Interaction partners of tagged human claudin-9 in dog MDCK-C7 kidney epithelial cells

Claudin-9 is a claudin expressed in the inner ear and in developing kidney and lung, and it belongs to the family of four-pass transmembrane proteins that form tight junctions. Tagged human claudin-9 was expressed in the MDCK-C7 dog kidney epithelial line and captured with GFP-binding nanobodies. The control was a pull-down from cells expressing free eGFP, and identification used the dog proteome.

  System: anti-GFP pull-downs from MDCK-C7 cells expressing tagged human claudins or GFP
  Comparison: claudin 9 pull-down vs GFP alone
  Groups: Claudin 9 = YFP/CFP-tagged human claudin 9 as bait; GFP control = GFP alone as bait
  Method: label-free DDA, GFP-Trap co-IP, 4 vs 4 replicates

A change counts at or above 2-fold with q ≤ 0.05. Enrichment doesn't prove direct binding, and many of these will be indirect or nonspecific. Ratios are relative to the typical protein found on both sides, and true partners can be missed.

Of 1925 proteins tested, 136 were enriched.

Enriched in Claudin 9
  RAB23 RAB23, member RAS oncogene family	12-fold
  GAL3ST2 Galactose-3-O-sulfotransferase 2	12-fold
  UPK1B Tetraspanin	11-fold
  FZD6 Frizzled-6	6.3-fold
  DGKE Diacylglycerol kinase	5.8-fold
  ABCA8 ATP binding cassette subfamily A member 8	4.4-fold
  TMEM30A Cell cycle control protein	4.3-fold
  TGFBR1 Receptor protein serine/threonine kinase	4.1-fold
  DAAM1 Dishevelled associated activator of morphogenesis 1	3.9-fold
  ST14 Suppressor of tumorigenicity 14 protein homolog	3.9-fold
  RPUSD3 RNA pseudouridylate synthase domain containing 3	3.9-fold
  FADS3 Fatty acid desaturase 3	3.8-fold
  PISD Phosphatidylserine decarboxylase proenzyme, mitochondrial	3.7-fold
  FAM162A Family with sequence similarity 162 member A	3.6-fold
  VAMP5 Vesicle associated membrane protein 5	3.6-fold
  SCCPDH Saccharopine dehydrogenase (putative)	3.5-fold
  RDH14 Retinol dehydrogenase 14	3.3-fold
  HSD3B7 Hydroxy-delta-5-steroid dehydrogenase, 3 beta- and steroid delta-isomerase 7	3.3-fold
  GPX8 Glutathione peroxidase	3.2-fold
  ERN1 Endoplasmic reticulum to nucleus signaling 1	3.2-fold
  HSPA5 Uncharacterized protein	3.1-fold
  DGAT1 O-acyltransferase	3-fold
  RAP1B Uncharacterized protein	3-fold
  SFXN3 Sideroflexin	3-fold
  SLC12A4 K-Cl cotransporter	3-fold
  SEC11A Signal peptidase complex catalytic subunit SEC11A	3-fold
  TOMM22 Uncharacterized protein	3-fold
  STXBP2 Syntaxin-binding protein 2	3-fold
  SSR3 Signal sequence receptor subunit 3	3-fold
  MCU Mitochondrial calcium uniporter	2.9-fold
  LRRC8A Leucine rich repeat containing 8 VRAC subunit A	2.9-fold
  PGS1 CDP-diacylglycerol--glycerol-3-phosphate 3-phosphatidyltransferase	2.9-fold
  J9NZZ6 Uncharacterized protein	2.8-fold
  FAF2 Fas associated factor family member 2	2.8-fold
  PRAF2 PRA1 family protein	2.8-fold
  ISG20 Interferon stimulated exonuclease gene 20	2.8-fold
  ITPR2 Inositol 1,4,5-trisphosphate receptor type 2	2.8-fold
  CDS2 Phosphatidate cytidylyltransferase	2.8-fold
  FLOT1 Flotillin 1	2.8-fold
  APOOL MICOS complex subunit	2.8-fold
  OXA1L OXA1L, mitochondrial inner membrane protein	2.7-fold
  PDIA6 Uncharacterized protein	2.7-fold
  SLC25A13 Solute carrier family 25 member 13	2.7-fold
  SLC15A4 Solute carrier family 15 member 4	2.7-fold
  SLC25A12 Solute carrier family 25 member 12	2.7-fold
  RDH10 Retinol dehydrogenase 10	2.7-fold
  SLC25A11 Solute carrier family 25 member 11	2.6-fold
  CDCP1 CUB domain containing protein 1	2.6-fold
  DNAJC3 Uncharacterized protein	2.6-fold
  LPGAT1 Lysophosphatidylglycerol acyltransferase 1	2.6-fold
  VPS45 Vacuolar protein sorting 45 homolog	2.6-fold
  SLC25A1 Solute carrier family 25 member 1	2.6-fold
  CYCS Cytochrome c	2.6-fold
  YARS2 Tyrosine--tRNA ligase	2.5-fold
  RAP1A RAP1A, member of RAS oncogene family	2.5-fold
  TAX1BP1 Tax1 binding protein 1	2.5-fold
  DPM1 Dolichyl-phosphate mannosyltransferase subunit 1, catalytic	2.5-fold
  C20H19orf70 MICOS complex subunit MIC13	2.5-fold
  AGPS Alkylglycerone-phosphate synthase	2.5-fold
  FKBP10 Peptidylprolyl isomerase	2.5-fold
  DHRS7B Dehydrogenase/reductase 7B	2.5-fold
  IFRD1 Interferon related developmental regulator 1	2.4-fold
  MPP7 Membrane palmitoylated protein 7	2.4-fold
  TMEM120A Transmembrane protein 120A	2.4-fold
  ENTPD3 Ectonucleoside triphosphate diphosphohydrolase 3	2.4-fold
  APMAP Adipocyte plasma membrane associated protein	2.4-fold
  SLC2A1 Solute carrier family 2 member 1	2.4-fold
  SLC4A2 Anion exchange protein	2.4-fold
  SLC25A25 Solute carrier family 25 member 25	2.4-fold
  ATP11A Phospholipid-transporting ATPase	2.4-fold
  FURIN Furin, paired basic amino acid cleaving enzyme	2.4-fold
  PDHX Dihydrolipoamide acetyltransferase component of pyruvate dehydrogenase complex	2.4-fold
  SPCS3 Signal peptidase complex subunit 3	2.4-fold
  TIMM10 Translocase of inner mitochondrial membrane 10	2.4-fold
  IMMT MICOS complex subunit MIC60	2.3-fold
  ATP5MD ATP synthase membrane subunit DAPIT	2.3-fold
  UQCRC2 Ubiquinol-cytochrome c reductase core protein 2	2.3-fold
  ARL6IP6 ADP ribosylation factor like GTPase 6 interacting protein 6	2.3-fold
  ABCB8 ATP binding cassette subfamily B member 8	2.3-fold
  RAB5A Ras-related protein Rab-5A	2.3-fold
  EPHA2 EPH receptor A2	2.3-fold
  RNF5 Ring finger protein 5	2.3-fold
  PYCR1 Pyrroline-5-carboxylate reductase	2.3-fold
  VAPA VAMP associated protein A	2.3-fold
  TMEM126B Transmembrane protein 126B	2.3-fold
  COX18 COX18, cytochrome c oxidase assembly factor	2.3-fold
  STOM Stomatin	2.3-fold
  VDAC2 Voltage dependent anion channel 2	2.3-fold
  DHCR7 7-dehydrocholesterol reductase	2.3-fold
  PRKCSH Protein kinase C substrate 80K-H	2.2-fold
  SDF2 Stromal cell derived factor 2	2.2-fold
  ALG2 ALG2, alpha-1,3/1,6-mannosyltransferase	2.2-fold
  HM13 Histocompatibility minor 13	2.2-fold
  GOSR1 Golgi SNAP receptor complex member 1	2.2-fold
  J9NT25 Secretory carrier-associated membrane protein	2.2-fold
  ATAD1 ATPase family, AAA domain containing 1	2.2-fold
  SPG7 SPG7, paraplegin matrix AAA peptidase subunit	2.2-fold
  ABCB10 ATP binding cassette subfamily B member 10	2.2-fold
  PPM1K Protein phosphatase, Mg2+/Mn2+ dependent 1K	2.2-fold
  TIMM23B Mitochondrial import inner membrane translocase subunit TIM23	2.2-fold
  SLC25A5 Solute carrier family 25 member 5	2.2-fold
  PLEKHA5 Pleckstrin homology domain containing A5	2.2-fold
  OSBPL8 Oxysterol-binding protein	2.2-fold
  SEC61G Protein transport protein Sec61 subunit gamma	2.2-fold
  SPCS2 Signal peptidase complex subunit 2	2.2-fold
  VCP Valosin containing protein	2.2-fold
  ZFPL1 Zinc finger protein like 1	2.2-fold
  OSBPL5 Oxysterol-binding protein	2.1-fold
  SLC7A1 Cationic amino acid transporter 1	2.1-fold
  ERGIC1 Endoplasmic reticulum-golgi intermediate compartment 1	2.1-fold
  SEC61B Protein transport protein Sec61 subunit beta	2.1-fold
  CDK5RAP3 CDK5 regulatory subunit associated protein 3	2.1-fold
  IFFO2 Uncharacterized protein	2.1-fold
  ABCD3 ATP binding cassette subfamily D member 3	2.1-fold
  GLG1 Golgi glycoprotein 1	2.1-fold
  GANAB Glucosidase II alpha subunit	2.1-fold
  UGGT1 UDP-glucose glycoprotein glucosyltransferase 1	2-fold
  RRAS2 RAS related 2	2-fold
  METTL7A Methyltransferase like 7A	2-fold
  DBT Dihydrolipoamide acetyltransferase component of pyruvate dehydrogenase complex	2-fold
  CLPP ATP-dependent Clp protease proteolytic subunit	2-fold
  CHCHD3 MICOS complex subunit	2-fold
  TINAGL1 Tubulointerstitial nephritis antigen like 1	2-fold
  DLAT Acetyltransferase component of pyruvate dehydrogenase complex	2-fold
  NDUFA9 Uncharacterized protein	2-fold
  SCAMP1 Secretory carrier-associated membrane protein	2-fold
  SOAT1 O-acyltransferase	2-fold
  FKBP11 Peptidylprolyl isomerase	2-fold

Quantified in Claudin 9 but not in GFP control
  TIMM29 Translocase of inner mitochondrial membrane 29	4/4 replicates
  ITFG1 Integrin alpha FG-GAP repeat containing 1	4/4 replicates
  SGCB Sarcoglycan beta	4/4 replicates
  KCNK1 Potassium two pore domain channel subfamily K member 1	4/4 replicates
  PTGER2 Prostaglandin E2 receptor EP2 subtype	4/4 replicates
  CLDN3 Claudin-3	4/4 replicates
  GPAA1 Glycosylphosphatidylinositol anchor attachment 1	4/4 replicates
  PROM2 Prominin 2	4/4 replicates

Dog claudin-3 was detected in claudin-9 pull-downs but not in the GFP control, consistent with claudins associating with one another. Enriched proteins include the small GTPase RAB23, the tetraspanin UPK1B, the Wnt receptor FZD6 and the protease ST14. Many ER and mitochondrial membrane proteins are also enriched, and these can co-purify with an overexpressed membrane bait.